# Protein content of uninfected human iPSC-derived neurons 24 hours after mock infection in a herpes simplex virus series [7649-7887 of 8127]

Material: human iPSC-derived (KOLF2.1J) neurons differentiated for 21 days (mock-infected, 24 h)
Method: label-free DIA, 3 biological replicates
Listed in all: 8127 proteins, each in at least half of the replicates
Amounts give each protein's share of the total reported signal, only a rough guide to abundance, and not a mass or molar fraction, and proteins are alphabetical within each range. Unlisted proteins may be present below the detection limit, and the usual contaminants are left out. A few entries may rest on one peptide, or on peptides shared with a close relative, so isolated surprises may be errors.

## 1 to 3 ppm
ABRAXAS1
ALKBH1
AMOT
AMPD3
AP5S1
ATAD5
ATP23
BCDIN3D
C1orf174
CALCOCO1
CDYL
CENPB
CEP250
CLN6
COA6
CPNE9
CRLF2
CXCR4
DHDDS
DNAAF2
DNAL1
DNLZ
DOCK9
DUSP19
DYRK2
E2F4
EFR3A
EOGT
ETV6
FAM133B/FAM133A
FANCA
FBXL4
FBXO11
FHL2
GFER
GINS3
GOLIM4
GPR180
GSTM4
HEXIM2
HIRIP3
HTATIP2
IFT22
IFT46
INTS12
JARID2
JPH1
JRKL
KANSL2
KCNIP1
KLHL14
LATS1
LDLRAD3
LRRC42
LRRC8B
MAN1A1
MAN1C1
MLXIP
MTERF2
NAF1
NBEAL2
NBR1
NCOR2
NDST2
NEPRO
NFKBIB
NOL8
NSUN3
OGFOD2
OTUD3
OTUD7A
P3H4
PCOLCE2
PHC1
PLTP
POLR2J
PPP2R5A
PRDM15
PROM1
PRR14L
RPAP2
RRN3
S1PR2
SESN3
SETX
SH3D19
SIAH1
SINHCAF
SKIDA1
SLC25A16
SLC26A11
SLC35B3
SLC38A10
SLC49A4
SOX11
SRD5A1
ST6GAL1
STRADB
SYF2
SYT9
TANGO2
TESK1
TIAM2
TMCO6
TMEM145
TMTC2
TRAF5
TRAK2
TRIM16/TRIM16L
TUBE1
TUBGCP5
UGGT2
UTP23
UVSSA
WIPF3
XYLB
YBX2
ZBTB40
ZBTB47/ZNF652
ZC3H8
ZEB2
ZFP64
ZFP82
ZFP90/ZNF436
ZNF286A/ZNF286B
ZNF660
ZNF737
ZSCAN18
ZSCAN2

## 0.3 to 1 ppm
ABCD4
ACP6
ADAT3
AMOTL1
ANKRD34A
ASAP3
ASF1B
B3GALT2
BAG4
BBS4
BMI1
BRWD1
CA14
CACNA1A
CDK5RAP2
CDKL5
CHRM2
CLK4
CRCP
DENND3
DNAJB9
DNASE2
DUSP8
E2F3
EEF2KMT
ERICH1
ESRRA
EVI5
FAM193B
FANCG
FBH1
FBXL3
FBXO27
FGF18
FRAS1
FRMPD1
GCHFR
GOLM1
GPATCH2L
GPR158
GRN
GXYLT2
H1-2
HAUS4
HAUS8
HBEGF
HPS4
IRF2BP2
KIFC1
KLF12
KMT5B
LNX2
MOB3C
MRM2
NET1
NSRP1
NUFIP1
OFD1
PAAT
PAPSS2
PDZK1
PEX26
PJA1
PLA2G4C
PLPP7
PLS1
PNMA8A
POLR2M
PPM1K
RBM23
RFXAP
RNF168
RSAD1
SCAMP2
SCARF2
SCG5
SDC2
SDCCAG8
SDE2
SH2D5
SLC39A9
SOX3
SPICE1
SS18L1
STBD1
STN1
TEPSIN
TLE4
TMEM38B
TRIM5
TRIP6
TRNAU1AP
TTK
TVP23A
UBB/UBC
UIMC1
USF1
WDR83
WIPI1
ZDBF2
ZDHHC15
ZFP1/ZNF248/ZNF140
ZNF3
ZNF483
ZNF667
ZNF805/ZNF264
ZNF84/ZNF674/ZNF157/…
ZNHIT6
ZNRD2
ZZZ3